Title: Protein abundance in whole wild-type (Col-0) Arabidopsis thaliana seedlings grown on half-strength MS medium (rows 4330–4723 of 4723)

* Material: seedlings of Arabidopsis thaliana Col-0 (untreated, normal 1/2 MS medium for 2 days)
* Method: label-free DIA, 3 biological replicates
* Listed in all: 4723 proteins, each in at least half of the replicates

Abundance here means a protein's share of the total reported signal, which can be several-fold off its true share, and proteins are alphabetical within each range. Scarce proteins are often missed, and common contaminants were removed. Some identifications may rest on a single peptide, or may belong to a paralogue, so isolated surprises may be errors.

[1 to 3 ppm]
* 4CLL5 (Peroxisomal OPC-8:0-CoA ligase 1)
* AAO2 (Indole-3-acetaldehyde oxidase)
* ABC4 (2-carboxy-1,4-naphthoquinone phytyltransferase, chloroplastic)
* ABCG7 (ABC transporter G family member 7)
* ACA1 (Calcium-transporting ATPase 1)
* ACA10 (Calcium-transporting ATPase 10, plasma membrane-type)
* ADT3 (Arogenate dehydratase 3, chloroplastic)
* AGD12 (ADP-ribosylation factor GTPase-activating protein AGD12)
* AGD8 (Probable ADP-ribosylation factor GTPase-activating protein AGD8)
* AMP1 (Probable glutamate carboxypeptidase AMP1)
* APY1 (Apyrase 1)
* ARAC5 (Rac-like GTP-binding protein ARAC5)
* ARASP2 (Probable membrane metalloprotease ARASP2, chloroplastic)
* ARID3 (AT-rich interactive domain-containing protein 3)
* ASMT (Acetylserotonin O-methyltransferase)
* At1g01730 (T1N6.14 protein)
* At1g03760 (Prefoldin chaperone subunit family protein)
* At1g04680 (Probable pectate lyase 1)
* At1g05350 (Ubiquitin-like modifier-activating enzyme 5)
* AT1G07705.1
* At1g12570 (At1g12570)
* At1g16700 (NADH dehydrogenase [ubiquinone] iron-sulfur protein 8-B, mitochondrial)
* At1g21500 ((thale cress) hypothetical protein)
* At1g25420 (Uncharacterized protein At1g25420)
* At1g28600 (GDSL esterase/lipase At1g28600)
* At1g29840 (Alpha/beta-Hydrolases superfamily protein)
* At1g30300 ((thale cress) hypothetical protein)
* At1g30570 (Probable receptor-like protein kinase At1g30570)
* At1g30760 (Monolignol oxidoreductase AtBBE-like 13)
* At1g58110 (Basic-leucine zipper (BZIP) transcription factor family protein)
* At1g61100 (Disease resistance protein (TIR class))
* At1g63810 (Nucleolar protein)
* At1g71350 (At1g71350)
* At1g73200 (SMP-LTD domain-containing protein)
* At1g75220 (Sugar transporter ERD6-like 6)
* At1g78200 (Probable protein phosphatase 2C 17)
* At1g79080 (Pentatricopeptide repeat-containing protein At1g79080, chloroplastic)
* AT1G80210.1
* At1g80270 (Pentatricopeptide repeat-containing protein At1g80270, mitochondrial)
* At2g01410 (NHL domain-containing protein)
* At2g02400 (NAD(P)-binding Rossmann-fold superfamily protein)
* AT2G04039.1
* At2g15860 (DUF7798 domain-containing protein)
* At2g15900 (Sorting nexin-13)
* At2g18330 (AAA-type ATPase family protein)
* At2g18630 (UPF0496 protein At2g18630)
* At2g20020 (CRS2-associated factor 1, chloroplastic)
* At2g20060 (Large ribosomal subunit protein uL4m)
* At2g26780 (ARM repeat superfamily protein)
* At2g30880 (Uncharacterized protein At2g30880)
* At2g31740 (S-adenosyl-L-methionine-dependent methyltransferases superfamily protein)
* At2g35800 (EF-hand domain-containing protein)
* At2g35920 (DExH-box ATP-dependent RNA helicase DExH1)
* At2g38680 (5'-nucleotidase)
* At2g39630 (Nucleotide-diphospho-sugar transferases superfamily protein)
* AT2G40316.1
* At2g43110 (At2g43110)
* At2g43235 (Phosphoribosylformylglycinamidine synthase)
* At2g44050 (6,7-dimethyl-8-ribityllumazine synthase, chloroplastic)
* At2g44510 (Protein BCCIP homolog)
* At2g45630 (Putative glycerate dehydrogenase)
* At2g46260 (BTB/POZ domain-containing protein At2g46260)
* At3g02060 (ATP-dependent DNA helicase At3g02060, chloroplastic)
* At3g03560 (Uncharacterized protein)
* At3g04950 (SEC-C motif protein)
* At3g05100 (Methyltransferase type 12 domain-containing protein)
* At3g05180 (GDSL esterase/lipase At3g05180)
* At3g05520 (F-actin-capping protein subunit alpha)
* At3g09210 ((thale cress) hypothetical protein)
* At3g10530 (BING4 C-terminal domain-containing protein)
* At3g12370 (Large ribosomal subunit protein uL10c)
* At3g12590 (Uncharacterized protein)
* At3g13224 (Uncharacterized protein At3g13224)
* At3g13560 (Glucan endo-1,3-beta-glucosidase 4)
* AT3G15690.1
* At3g19120 (AT3g19120/MVI11_3)
* At3g20240 (Probable mitochondrial adenine nucleotide transporter BTL1)
* At3g21540 (Putative WD-repeat protein)
* At3g22290 (Endoplasmic reticulum vesicle transporter protein)
* At3g23325 (Uncharacterized protein At3g23325)
* At3g25470 (RNA-binding S4 domain-containing protein)
* At3g25840 (Protein kinase like protein)
* At3g27325 (GPI inositol-deacylase)
* At3g28670 (At3g28670)
* At3g28956 (DNA-directed RNA polymerase III subunit RPC9)
* At3g45740 (Hydrolase family protein / HAD-superfamily protein)
* At3g47610 ((thale cress) hypothetical protein)
* At3g49725 (GTP-binding protein At3g49725, chloroplastic)
* At3g51330 (Eukaryotic aspartyl protease family protein)
* At3g51580 ((thale cress) hypothetical protein)
* At3g52390 (At3g52390)
* At3g53800 (TOG domain-containing protein)
* At3g57790 (Pectin lyase-like superfamily protein)
* At3g58760 (Integrin-linked protein kinase family)
* At3g59630 (2-(3-amino-3-carboxypropyl)histidine synthase subunit 2)
* At3g61260 (Uncharacterized protein At3g61260)
* At3g62240 (Putative zinc-finger protein)
* At3g62730 (Desiccation-like protein)
* At3g63510 (tRNA-dihydrouridine synthase)
* At4g01290 (Uncharacterized protein At4g01290)
* At4g02480 (Uncharacterized protein At4g02480)
* At4g11060 (Single-stranded DNA-binding protein, mitochondrial)
* At4g11160 (Translation initiation factor IF-2, mitochondrial)
* At4g12130 (Putative transferase At4g12130, mitochondrial)
* At4g13730 (Ypt/Rab-GAP domain of gyp1p superfamily protein)
* AT4G14420.1
* At4g15955 (Alpha/beta-Hydrolases superfamily protein)
* At4g16180 (Uncharacterized protein)
* At4g16800 (Probable enoyl-CoA hydratase 2, mitochondrial)
* At4g17370 (Oxidoreductase family protein)
* At4g18230 (UDP-N-acetylglucosamine transferase subunit ALG14)
* At4g20330 (Transcription initiation factor IIE subunit beta)
* At4g22530 (S-adenosyl-L-methionine-dependent methyltransferases superfamily protein)
* AT4G22720.1
* At4g24880 (Snurportin-1)
* At4g25680 (PPPDE domain-containing protein)
* At4g28300 (Formin-like protein (DUF1421))
* At4g33945 (Armadillo repeat-containing protein 6)
* At4g38550 (Phospholipase-like protein (PEARLI 4) family protein)
* At4g38690 ((thale cress) hypothetical protein)
* AT5G05480.1
* At5g06110 (Cell division related protein-like)
* At5g07900 ((thale cress) hypothetical protein)
* At5g11240 (Uncharacterized protein At5g11240)
* At5g12190 (Splicing factor 3B subunit 6-like protein)
* At5g13200 (GEM-like protein 5)
* AT5G15802.1
* At5g23390 (AT5g23390/T32G24_2)
* At5g25770 (Alpha/beta-Hydrolases superfamily protein)
* At5g26760 (Putative RNA polymerase II subunit B1 CTD phosphatase RPAP2 homolog)
* At5g27330 ((thale cress) hypothetical protein)
* AT5G42090.1
* At5g45160 (Protein ROOT HAIR DEFECTIVE 3 homolog 2)
* At5g49900 (Non-lysosomal glucosylceramidase)
* At5g50840 (Alpha-taxilin-like protein)
* At5g55860 (WEB family protein At5g55860)
* At5g58030 (Trafficking protein particle complex subunit)
* At5g61970 (Signal recognition particle subunit SRP68)
* At5g64400 ((thale cress) hypothetical protein)
* AT5G64420.1
* ATG7 (Ubiquitin-like modifier-activating enzyme atg7)
* ATP23 (Mitochondrial inner membrane protease ATP23)
* AUG1 (AUGMIN subunit 1)
* AUG7 (AUGMIN subunit 7)
* BCA3 (Beta carbonic anhydrase 3)
* BCHC2 (BEACH domain-containing protein C2)
* BGLU42 (Beta-glucosidase 42)
* BGLU8 (Beta-glucosidase 8)
* BIR2 (Inactive LRR receptor-like serine/threonine-protein kinase BIR2)
* BSK6 (Serine/threonine-protein kinase BSK6)
* BZIP30 (bZIP transcription factor 30)
* C50 (Chaperone protein dnaJ 50)
* CALS12 (Callose synthase 12)
* CALS3 (Callose synthase 3)
* CAMTA3 (Calmodulin-binding transcription activator 3)
* CBSDUFCH1 (Putative DUF21 domain-containing protein At3g13070, chloroplastic)
* CER3 (Very-long-chain aldehyde decarbonylase CER3)
* CID12 (Polyadenylate-binding protein-interacting protein 12)
* CK1 (Probable choline kinase 1)
* CNX3 (Cyclic pyranopterin monophosphate synthase, mitochondrial)
* COG8 (Conserved oligomeric Golgi complex subunit 8)
* CPK1 (Calcium-dependent protein kinase 1)
* CPL1 (RNA polymerase II C-terminal domain phosphatase-like 1)
* CRB (12S seed storage protein CRB)
* CUT1 (3-ketoacyl-CoA synthase 6)
* CUV (Pre-mRNA-splicing factor ATP-dependent RNA helicase DEAH7)
* CWINV5 (Beta-fructofuranosidase, insoluble isoenzyme CWINV5)
* CYCLASE1 (Cyclase-like protein 1)
* CYP18-1 (Peptidyl-prolyl cis-trans isomerase CYP18-1)
* CYP71B2 (Cytochrome P450 71B2)
* DCP5 (Protein decapping 5)
* DCR (BAHD acyltransferase DCR)
* DGK5 (Diacylglycerol kinase 5)
* DGK7 (Diacylglycerol kinase 7)
* EAAC (Probable envelope ADP,ATP carrier protein, chloroplastic)
* EIF4B3 (Eukaryotic translation initiation factor 4B3)
* ELI5 (Phenylacetaldehyde synthase)
* ELP4 (Elongator complex protein 4)
* EMB506 (Ankyrin repeat domain-containing protein EMB506, chloroplastic)
* EML1 (Protein EMSY-LIKE 1)
* ENODL17 (Early nodulin-like protein 17)
* EREL1 (PX domain-containing protein EREL1)
* ERF1-1 (Eukaryotic peptide chain release factor subunit 1-1)
* EXL5 (Protein EXORDIUM-like 5)
* EXO84B (Exocyst complex component EXO84B)
* EXPA11 (Expansin-A11)
* EXPA13 (Expansin-A13)
* FAO4B (Long-chain-alcohol oxidase FAO4B)
* FH (Frataxin, mitochondrial)
* FLA2 (Fasciclin-like arabinogalactan protein 2)
* FTSHI5 (Probable inactive ATP-dependent zinc metalloprotease FTSHI 5, chloroplastic)
* FXG1 (Alpha-L-fucosidase 3)
* GFA2 (Chaperone protein dnaJ GFA2, mitochondrial)
* GK3 (Guanylate kinase 3, chloroplastic)
* GPA1 (Guanine nucleotide-binding protein alpha-1 subunit)
* GRH1 (GRR1-like protein 1)
* GRP23 (Pentatricopeptide repeat-containing protein At1g10270)
* GSTU14 (Glutathione S-transferase U14)
* GTS1 (WD repeat-containing protein GTS1)
* HAG3 (Elongator complex protein 3)
* HCAR (7-hydroxymethyl chlorophyll a reductase, chloroplastic)
* HGO (Homogentisate 1,2-dioxygenase)
* HMG1 (3-hydroxy-3-methylglutaryl-coenzyme A reductase 1)
* HRD3A (ERAD-associated E3 ubiquitin-protein ligase component HRD3A)
* INDH (Iron-sulfur protein required for NADH dehydrogenase, mitochondrial)
* IP5P15 (Type II inositol polyphosphate 5-phosphatase 15)
* IREH1 (Probable serine/threonine protein kinase IREH1)
* KCS2 (3-ketoacyl-CoA synthase 2)
* KCS8 (3-ketoacyl-CoA synthase 8)
* KEA3 (K(+) efflux antiporter 3, chloroplastic)
* KEG (E3 ubiquitin-protein ligase KEG)
* KIN14E (Kinesin-like protein KIN-14E)
* KMS1 (Vacuole membrane protein KMS1)
* KO (Ent-kaurene oxidase, chloroplastic)
* LA2 (La protein 2)
* LACS8 (Long chain acyl-CoA synthetase 8)
* LPR2 (Multicopper oxidase LPR2)
* LRX4 (Leucine-rich repeat extensin-like protein 4)
* LYM3 (LysM domain-containing GPI-anchored protein 3)
* MBD1 (Methyl-CpG-binding domain-containing protein 1)
* MCCB (Methylcrotonoyl-CoA carboxylase beta chain, mitochondrial)
* MCM6 (DNA replication licensing factor MCM6)
* MCTP6 (Multiple C2 domain and transmembrane region protein 6)
* MFL1 (Protein MITOFERRINLIKE 1, chloroplastic)
* MTN1 (5'-methylthioadenosine nucleosidase)
* NAR1 (Protein NAR1)
* NPF5.11 (Protein NRT1/ PTR FAMILY 5.11)
* NPSN11 (Novel plant SNARE 11)
* NUP133 (Nuclear pore complex protein NUP133)
* NUP160 (Nuclear pore complex protein NUP160)
* NUP58 (Nuclear pore complex protein NUP58)
* P4H7 (Probable prolyl 4-hydroxylase 7)
* PAH2 (Phosphatidate phosphatase PAH2)
* PANK1 (Pantothenate kinase 1)
* PAP18 (Purple acid phosphatase 18)
* PAS1 (Peptidyl-prolyl cis-trans isomerase PASTICCINO1)
* PATROL1 (Protein unc-13 homolog)
* PDLP5 (Plasmodesmata-located protein 5)
* PFD1 (Prefoldin subunit 1)
* PME24 (Putative pectinesterase/pectinesterase inhibitor 24)
* PRA1D (PRA1 family protein D)
* PRA1E (PRA1 family protein E)
* PRORP3 (Proteinaceous RNase P 3)
* PTC52 (Protochlorophyllide-dependent translocon component 52, chloroplastic)
* PVA13 (Vesicle-associated protein 1-3)
* QCR6-1 (Cytochrome b-c1 complex subunit 6-1, mitochondrial)
* RAPTOR1 (Regulatory-associated protein of TOR 1)
* RD22 (BURP domain protein RD22)
* RGLG2 (E3 ubiquitin-protein ligase RGLG2)
* RH28 (DEAD-box ATP-dependent RNA helicase 28)
* RH36 (DEAD-box ATP-dependent RNA helicase 36)
* RPS9C (Small ribosomal subunit protein uS4y)
* RTNLB3 (Reticulon-like protein B3)
* RUG3 (RCC1 domain-containing protein RUG3, mitochondrial)
* RUK (Serine/threonine-protein kinase RUNKEL)
* RZ1A (Glycine-rich RNA-binding protein RZ1A)
* SAL3 (Probable 3'(2'),5'-bisphosphate nucleotidase 3)
* SARD4 (Protein SAR DEFICIENT 4)
* SAT5 (Serine acetyltransferase 5)
* SCYL2B (SCY1-like protein 2 B)
* SEC15B (Exocyst complex component SEC15B)
* SEC24C (Protein transport protein SEC24 C)
* SGR6 (Protein SHOOT GRAVITROPISM 6)
* SGT1A (Protein SGT1 homolog A)
* SMC3 (Structural maintenance of chromosomes protein 3)
* SPD1 (Protein SEEDLING PLASTID DEVELOPMENT 1)
* SPPL3 (Signal peptide peptidase-like 3)
* SR30 (Serine/arginine-rich splicing factor SR30)
* SRC2 (Protein SRC2 homolog)
* SRF7 (Protein STRUBBELIG-RECEPTOR FAMILY 7)
* SSU2 (3-isopropylmalate dehydratase small subunit 2)
* STIPL1 (Septin and tuftelin-interacting protein 1 homolog 1)
* SUN2 (SUN domain-containing protein 2)
* SURF1 (Surfeit locus protein 1)
* SYP21 (Syntaxin-21)
* SYP32 (Syntaxin-32)
* SYP61 (Syntaxin-61)
* TAF6 (Transcription initiation factor TFIID subunit 6)
* TAP46 (PP2A regulatory subunit TAP46)
* TBL18 (Protein trichome birefringence-like 18)
* TBL45 (Protein trichome birefringence-like 45)
* THA8 (Protein THYLAKOID ASSEMBLY 8, chloroplastic)
* THO2 (THO complex subunit 2)
* TOM6 (Mitochondrial import receptor subunit TOM6 homolog)
* TOPP8 (Serine/threonine-protein phosphatase PP1 isozyme 8)
* TOR (Serine/threonine-protein kinase TOR)
* TRS120 (Trafficking protein particle complex II-specific subunit 120 homolog)
* TRX9 (Thioredoxin H9)
* TYW1 (S-adenosyl-L-methionine-dependent tRNA 4-demethylwyosine synthase)
* UGT72B1 (UDP-glycosyltransferase 72B1)
* UGT73B4 (UDP-glycosyltransferase 73B4)
* UGT89B1 (Flavonol 3-O-glucosyltransferase UGT89B1)
* URH1 (Uridine nucleosidase 1)
* VAMP711 (Vesicle-associated membrane protein 711)
* VIP6 (Protein CTR9 homolog)
* VPS32.1 (Vacuolar protein sorting-associated protein 32 homolog 1)
* VPS35B (Vacuolar protein sorting-associated protein 35B)
* WCRKC2 (Thioredoxin-like 3-2, chloroplastic)
* WDR5A (COMPASS-like H3K4 histone methylase component WDR5A)
* WEB1 (Protein WEAK CHLOROPLAST MOVEMENT UNDER BLUE LIGHT 1)
* XI-2 (Myosin-6)
* YMF19 (ATP synthase protein YMF19)

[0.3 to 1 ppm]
* ABCB1 (ABC transporter B family member 1)
* ASHR2 (Histone-lysine N-methyltransferase ASHR2)
* At1g01920 (SET domain-containing protein)
* At1g20670 (Uncharacterized protein At1g20670)
* At1g20970 (Calponin-like domain protein)
* At1g22660 (Polynucleotide adenylyltransferase family protein)
* AT1G48620.1
* At1g51080 (Golgin family A protein)
* At1g55840 (At1g55840/F14J16_2)
* At1g59600 (ZCW7)
* At2g18940 (Pentatricopeptide repeat-containing protein At2g18940, chloroplastic)
* At2g27360 (GDSL esterase/lipase At2g27360)
* At2g30530 ((thale cress) hypothetical protein)
* At2g37680 (Glucose-induced degradation-like protein)
* At2g39190 (ABC1 atypical kinase-like domain-containing protein)
* At2g40280 (Probable methyltransferase PMT23)
* At2g44580 (Zinc ion binding protein)
* AT3G11070.1
* AT3G13200.1
* At3g15590 (Pentatricopeptide repeat-containing protein At3g15590, mitochondrial)
* At3g58640 (non-specific serine/threonine protein kinase)
* At3g62110 (AT3g62110)
* At4g01700 (Glycoside hydrolase family 19 catalytic domain-containing protein)
* At4g12300 (Cytochrome P450)
* At4g25660 (At4g25660)
* At4g31570 (Nucleoporin)
* At5g14120 ((thale cress) hypothetical protein)
* At5g16210 (AT5g16210/T21H19_130)
* At5g17570 (TatD related DNase)
* At5g42770 ((thale cress) hypothetical protein)
* At5g45020 (AT5g45020/K21C13_21)
* AT5G52210.1
* At5g53330 ((thale cress) hypothetical protein)
* At5g55530 ((thale cress) hypothetical protein)
* At5g56730 (Zinc protease PQQL-like)
* ATJ15 (Chaperone protein dnaJ 15)
* BEN1 (Protein BRI1-5 ENHANCED 1)
* BG2 (Glucan endo-1,3-beta-glucosidase, acidic isoform)
* BGLU25 (Probable inactive beta-glucosidase 25)
* CALS9 (Callose synthase 9)
* CAR7 (Protein C2-DOMAIN ABA-RELATED 7)
* CDKB1-1 (Cyclin-dependent kinase B1-1)
* COP1 (E3 ubiquitin-protein ligase COP1)
* CSLG3 (Cellulose synthase-like protein G3)
* CYP71B35 (Cytochrome P450 71B35)
* CYP71B5 (Cytochrome P450 71B5)
* CYSD1 (Bifunctional L-3-cyanoalanine synthase/cysteine synthase D1)
* DDB1B (DNA damage-binding protein 1b)
* ECT3 (YTH domain-containing protein ECT3)
* EFTS (Elongation factor Ts, mitochondrial)
* EIF4B1 (Eukaryotic translation initiation factor 4B1)
* EX2 (Protein EXECUTER 2, chloroplastic)
* FAD2 (Delta(12)-fatty-acid desaturase)
* FAMT (Farnesoic acid carboxyl-O-methyltransferase)
* FGT1 (Protein FORGETTER 1)
* GLIP5 (GDSL esterase/lipase 5)
* GLX2-2 (Hydroxyacylglutathione hydrolase cytoplasmic)
* GMD1 (GDP-mannose 4,6 dehydratase 1)
* GOS12 (Golgi SNAP receptor complex member 1-2)
* GSNAP (Gamma-soluble NSF attachment protein)
* GSTU1 (Glutathione S-transferase U1)
* GSTU26 (Glutathione S-transferase U26)
* HY5 (Transcription factor HY5)
* ICMEL1 (Probable isoprenylcysteine alpha-carbonyl methylesterase ICMEL1)
* ILR1 (IAA-amino acid hydrolase ILR1)
* JMJ21 (Lysine-specific demethylase JMJ21)
* LCMT1 (Leucine carboxyl methyltransferase 1 homolog)
* LOG8 (Cytokinin riboside 5'-monophosphate phosphoribohydrolase LOG8)
* MAP3KE2 (MAP3K epsilon protein kinase 2)
* MSRA5 (Peptide methionine sulfoxide reductase A5)
* NSP2 (Thiohydroximate-O-sulfate sulfur/sulfate-lyase (nitrile-forming) NSP2)
* NUDT2 (Nudix hydrolase 2)
* PDE338 (Protein PIGMENT DEFECTIVE 338, chloroplastic)
* PHOX4 (Protein PHOX4)
* PRN2 (Pirin-like protein 2)
* PSB28 (Photosystem II reaction center PSB28 protein, chloroplastic)
* PXG3 (Probable peroxygenase 3)
* RABA1D (Ras-related protein RABA1d)
* RPS10C (Small ribosomal subunit protein eS10x)
* RPS29A (Small ribosomal subunit protein uS14z/uS14y/uS14x)
* SBE3 (1,4-alpha-glucan-branching enzyme 3, chloroplastic/amyloplastic)
* SYCO (Cysteine--tRNA ligase, chloroplastic/mitochondrial)
* TFIIS (Transcription elongation factor TFIIS)
* TIM14-1 (Mitochondrial import inner membrane translocase subunit TIM14-1)
* TOC120 (Translocase of chloroplast 120, chloroplastic)
* TOR1 (Microtubule-associated protein TORTIFOLIA1)
* TUBB1 (Tubulin beta-1 chain)
* UGE3 (Bifunctional UDP-glucose 4-epimerase and UDP-xylose 4-epimerase 3)
* UGP3 (UTP--glucose-1-phosphate uridylyltransferase 3, chloroplastic)
* WDR26 (WD repeat-containing protein 26 homolog)

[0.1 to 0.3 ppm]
* At5g13720 (Uncharacterized protein At5g13720)
* CYP71A19 (Cytochrome P450 71A19)